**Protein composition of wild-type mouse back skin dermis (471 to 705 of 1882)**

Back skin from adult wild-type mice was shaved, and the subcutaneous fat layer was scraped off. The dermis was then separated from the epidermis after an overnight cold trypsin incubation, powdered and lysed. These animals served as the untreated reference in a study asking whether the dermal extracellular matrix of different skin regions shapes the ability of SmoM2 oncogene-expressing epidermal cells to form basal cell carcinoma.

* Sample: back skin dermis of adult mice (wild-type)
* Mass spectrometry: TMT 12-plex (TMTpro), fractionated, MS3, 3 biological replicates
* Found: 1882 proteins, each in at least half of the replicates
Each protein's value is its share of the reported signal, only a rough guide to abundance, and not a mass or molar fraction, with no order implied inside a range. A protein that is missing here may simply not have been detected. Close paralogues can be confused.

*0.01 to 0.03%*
Abce1 (ATP-binding cassette sub-family E member 1); Aco1 (Cytoplasmic aconitate hydratase); Acot1/Acot2/Acot5/… (Acyl-coenzyme A thioesterase 1); Adh5 (Alcohol dehydrogenase class-3); Adk (Adenosine kinase); Aifm1 (Apoptosis-inducing factor 1, mitochondrial); Aldh3a2 (Aldehyde dehydrogenase family 3 member A2); Aldh6a1 (Methylmalonate-semialdehyde/malonate-semialdehyde dehydrogenase [acylating], mitochondrial); Alyref/Alyref2 (THO complex subunit 4); Anxa3 (Annexin A3); Ap2a1 (AP-2 complex subunit alpha-1); Ap3b1 (AP-3 complex subunit beta-1); Apcs (Serum amyloid P-component); Arf2/Arf1/Arf3 (ADP-ribosylation factor 2); Arf4 (ADP-ribosylation factor 4); Arpc1b (Actin-related protein 2/3 complex subunit 1B); Arpc4 (Actin-related protein 2/3 complex subunit 4); Arpc5 (Actin-related protein 2/3 complex subunit 5).
Asph (Aspartyl/asparaginyl beta-hydroxylase); Atp5mg (ATP synthase F(0) complex subunit g, mitochondrial); Atp5pd (ATP synthase peripheral stalk subunit d, mitochondrial); Bbox1 (Gamma-butyrobetaine dioxygenase); Blmh (Bleomycin hydrolase); Blvra (Biliverdin reductase A); Blvrb (Flavin reductase (NADPH)); Bzw1 (eIF5-mimic protein 2); Capg (Macrophage-capping protein); Capn1 (Calpain-1 catalytic subunit); Cbr3 (Carbonyl reductase [NADPH] 3); Cct2 (T-complex protein 1 subunit beta); Cct5 (T-complex protein 1 subunit epsilon); Cdc37 (Hsp90 co-chaperone Cdc37); Chmp4b (Charged multivesicular body protein 4b); Cisd1 (CDGSH iron-sulfur domain-containing protein 1); Ckap4 (Cytoskeleton-associated protein 4); Ckb (Creatine kinase B-type).
Cndp2 (Cytosolic non-specific dipeptidase); Cnp (2',3'-cyclic-nucleotide 3'-phosphodiesterase); Col14a1 (Collagen alpha-1(XIV) chain); Col18a1 (Collagen alpha-1(XVIII) chain); Col5a3 (Collagen type V alpha 3 chain); Copb1 (Coatomer subunit beta); Copg1 (Coatomer subunit gamma-1); Cp (Ceruloplasmin); Crat (Carnitine O-acetyltransferase); Csrp1 (Cysteine and glycine-rich protein 1); Ctsb (Cathepsin B); Ctss (Cathepsin S); Cyc1 (Cytochrome c1, heme protein, mitochondrial); Cycs (Cytochrome c, somatic); Cyp4b1 (Cytochrome P450 4B1); Ddb1 (DNA damage-binding protein 1); Decr1 (2,4-dienoyl-CoA reductase [(3E)-enoyl-CoA-producing], mitochondrial); Dhrs4 (Dehydrogenase/reductase SDR family member 4).
Dync1li1 (Cytoplasmic dynein 1 light intermediate chain 1); Ech1 (Delta(3,5)-Delta(2,4)-dienoyl-CoA isomerase, mitochondrial); Eif3b (Eukaryotic translation initiation factor 3 subunit B); Epb41l2 (Band 4.1-like protein 2); Ergic1 (Endoplasmic reticulum-Golgi intermediate compartment protein 1); Erlin2 (Erlin-2); Etf1 (Eukaryotic peptide chain release factor subunit 1); Etfa (Electron transfer flavoprotein subunit alpha, mitochondrial); Far2 (Fatty acyl-CoA reductase 2); Fbln5 (Fibulin-5); Fga (Fibrinogen alpha chain); Fkbp9 (Peptidyl-prolyl cis-trans isomerase FKBP9); Fscn1 (Fascin); Fus (RNA-binding protein FUS); Ganab (Neutral alpha-glucosidase AB); Gatd3 (Glutamine amidotransferase-like class 1 domain-containing protein 3, mitochondrial); Gda (Guanine deaminase); Gdi2 (Rab GDP dissociation inhibitor beta).
Glod4 (Glyoxalase domain-containing protein 4); Gna13 (Guanine nucleotide-binding protein subunit alpha-13); Gnaq/Gna11 (Guanine nucleotide-binding protein G(q) subunit alpha); Gnb1 (Guanine nucleotide-binding protein G(I)/G(S)/G(T) subunit beta-1); Gns (N-acetylglucosamine-6-sulfatase); Gpx4 (Phospholipid hydroperoxide glutathione peroxidase GPX4); Gsr (Glutathione reductase, mitochondrial); Gstm5 (Glutathione S-transferase Mu 5); Hint1 (Adenosine 5'-monophosphoramidase HINT1); Hm13 (Signal peptide peptidase); Hmgb1 (High mobility group protein B1); Hmgb2 (High mobility group protein B2); Hnrnpd (Heterogeneous nuclear ribonucleoprotein D0); Hnrnpl (Heterogeneous nuclear ribonucleoprotein L); Hspa4 (Heat shock 70 kDa protein 4); Hspb1 (Heat shock protein beta-1); Hspe1 (10 kDa heat shock protein, mitochondrial); Icam1 (Intercellular adhesion molecule 1).
Idh3a (Isocitrate dehydrogenase [NAD] subunit alpha, mitochondrial); Idh3b (Isocitrate dehydrogenase); Ighg2b (Immunoglobulin heavy constant gamma 2B); Ighv1-31 (Ig heavy chain V region MOPC 104E); Immt (MICOS complex subunit Mic60); Impa1 (Inositol monophosphatase 1); Itgb5 (Integrin beta-5); Klk7 (Kallikrein-7); Krt16 (Keratin, type I cytoskeletal 16); Krt25 (Keratin, type I cytoskeletal 25); Krt28 (Keratin, type I cytoskeletal 28); Krt84 (Keratin, type II cuticular Hb4); Krt85 (Keratin, type II cuticular Hb5); Krt90 (Keratin 90); Lama3 (Laminin subunit alpha-3); Lama5 (Laminin subunit alpha-5); Lgals3 (Galectin-3); Lnpep (Leucyl-cystinyl aminopeptidase).
M6pr (Cation-dependent mannose-6-phosphate receptor); Macroh2a1 (Core histone macro-H2A.1); Macroh2a2 (Core histone macro-H2A.2); Magt1 (Dolichyl-diphosphooligosaccharide--protein glycosyltransferase subunit MAGT1); Mlec (Malectin); Mme (Neprilysin); Mtch1 (Mitochondrial carrier homolog 1); Myh10 (Myosin-10); Myh14 (Myosin-14); Myh2 (Myosin-2); Myom1 (Myomesin-1); Nampt (Nicotinamide phosphoribosyltransferase); Ndufa12 (NADH dehydrogenase [ubiquinone] 1 alpha subcomplex subunit 12); Ndufa13 (NADH dehydrogenase [ubiquinone] 1 alpha subcomplex subunit 13); Ndufa2 (NADH dehydrogenase [ubiquinone] 1 alpha subcomplex subunit 2); Ndufa6 (NADH dehydrogenase [ubiquinone] 1 alpha subcomplex subunit 6); Ndufb11 (NADH dehydrogenase [ubiquinone] 1 beta subcomplex subunit 11, mitochondrial); Nedd4 (E3 ubiquitin-protein ligase NEDD4).
Niban2 (Protein Niban 2); Npepps (Puromycin-sensitive aminopeptidase); Nsf (Vesicle-fusing ATPase); Nsfl1c (NSFL1 cofactor p47); Nup93 (Nuclear pore complex protein Nup93); Oat (Ornithine aminotransferase, mitochondrial); Ogdh (2-oxoglutarate dehydrogenase complex component E1); Pabpc1 (Polyadenylate-binding protein 1); Pacsin2 (Protein kinase C and casein kinase substrate in neurons protein 2); Pafah1b1 (Platelet-activating factor acetylhydrolase IB subunit beta); Park7 (Parkinson disease protein 7 homolog); Parva (Alpha-parvin); Pc (Pyruvate carboxylase, mitochondrial); Pdcd6ip (Programmed cell death 6-interacting protein); Pdhb (Pyruvate dehydrogenase E1 component subunit beta, mitochondrial); Pfkl (ATP-dependent 6-phosphofructokinase, liver type); Phb1 (Prohibitin 1); Picalm (Phosphatidylinositol-binding clathrin assembly protein).
Pkp1 (Plakophilin-1); Pls3 (Plastin-3); Plxnb2 (Plexin-B2); Ppp1cb (Serine/threonine-protein phosphatase PP1-beta catalytic subunit); Ppp3ca (Protein phosphatase 3 catalytic subunit alpha); Prdx3 (Thioredoxin-dependent peroxide reductase, mitochondrial); Prrc1 (Protein PRRC1); Psma4 (Proteasome subunit alpha type-4); Psmb1 (Proteasome subunit beta type-1); Psmb8 (Proteasome subunit beta type-8); Psmd1 (26S proteasome non-ATPase regulatory subunit 1); Psmd2 (26S proteasome non-ATPase regulatory subunit 2); Psmd3 (26S proteasome non-ATPase regulatory subunit 3); Ptprc (Receptor-type tyrosine-protein phosphatase C); Rab10 (Ras-related protein Rab-10); Rab18 (Ras-related protein Rab-18); Rab2a/Rab2b (Ras-related protein Rab-2A); Rab6a/Rab6b (Ras-related protein Rab-6A).
Rars1 (Arginine--tRNA ligase, cytoplasmic); Rbbp4/Rbbp7 (Histone-binding protein RBBP4); Reep5 (Receptor expression-enhancing protein 5); Rpl12 (Large ribosomal subunit protein uL11); Rpl14 (Large ribosomal subunit protein eL14); Rpl23 (Large ribosomal subunit protein uL14); Rpl24 (Large ribosomal subunit protein eL24); Rpl31 (Large ribosomal subunit protein eL31); Rpl32 (Large ribosomal subunit protein eL32); Rpl7 (Large ribosomal subunit protein uL30); Rpl9 (Large ribosomal subunit protein uL6); Rps20 (Small ribosomal subunit protein uS10); Rps21 (Small ribosomal subunit protein eS21); Rps25 (Small ribosomal subunit protein eS25); Rps6 (Small ribosomal subunit protein eS6); Rps7 (Small ribosomal subunit protein eS7); Rps8 (Small ribosomal subunit protein eS8); Rpsa (Small ribosomal subunit protein uS2).
Rras/Rras2 (Ras-related protein R-Ras); Rtn4 (Reticulon-4); S100a13 (Protein S100-A13); Sacm1l (Phosphatidylinositol-3-phosphatase SAC1); Scin (Scinderin); Sec23a (Protein transport protein Sec23A); Sec31a (Protein transport protein Sec31A); Septin11 (Septin-11); Septin2 (Septin-2); Septin7 (Septin-7); Serpina3g (Serine protease inhibitor A3G); Serpina3n (Serine protease inhibitor A3N); Serpinc1 (Antithrombin-III); Serpind1 (Heparin cofactor 2); Sgpl1 (Sphingosine-1-phosphate lyase 1); Shmt2 (Serine hydroxymethyltransferase, mitochondrial); Sigmar1 (Sigma non-opioid intracellular receptor 1); Slc16a1 (Monocarboxylate transporter 1).
Slc27a6 (Long-chain fatty acid transport protein 6); Slc4a1 (Band 3 anion transport protein); Smc3 (Structural maintenance of chromosomes protein 3); Sncg (Gamma-synuclein); Snrpb/Snrpn (Small nuclear ribonucleoprotein-associated protein B); Snu13 (NHP2-like protein 1); Snx2 (Sorting nexin-2); Sparc (SPARC); Spcs2 (Signal peptidase complex subunit 2); Sqor (Sulfide:quinone oxidoreductase, mitochondrial); Ssb (Lupus La protein homolog); Steap3 (Metalloreductase STEAP3); Suclg1 (Succinate--CoA ligase [ADP/GDP-forming] subunit alpha, mitochondrial); Sun2 (SUN domain-containing protein 2); Susd2 (Sushi domain-containing protein 2); Syncrip (Heterogeneous nuclear ribonucleoprotein Q); Tardbp (TAR DNA-binding protein 43); Tars1 (Threonine--tRNA ligase 1, cytoplasmic).
Tchh (Trichohyalin); Tcp1 (T-complex protein 1 subunit alpha); Tmed2 (Transmembrane emp24 domain-containing protein 2); Tmem109 (Voltage-gated monoatomic cation channel TMEM109); Tmt1a (Methyltransferase like 7A1); Tmx3 (Protein disulfide-isomerase TMX3); Trap1 (Heat shock protein 75 kDa, mitochondrial); Trim29 (Tripartite motif-containing protein 29); Tufm (Elongation factor Tu, mitochondrial); Txnrd1 (Thioredoxin reductase 1, cytoplasmic); Uba2 (SUMO-activating enzyme subunit 2); Ugp2 (UTP--glucose-1-phosphate uridylyltransferase); Upf1 (Regulator of nonsense transcripts 1); Uqcrb (Cytochrome b-c1 complex subunit 7); Uqcrq (Cytochrome b-c1 complex subunit 8); Utrn (Utrophin); Vwa5a (von Willebrand factor A domain-containing protein 5A); Ywhab (14-3-3 protein beta/alpha).
Ywhag (14-3-3 protein gamma).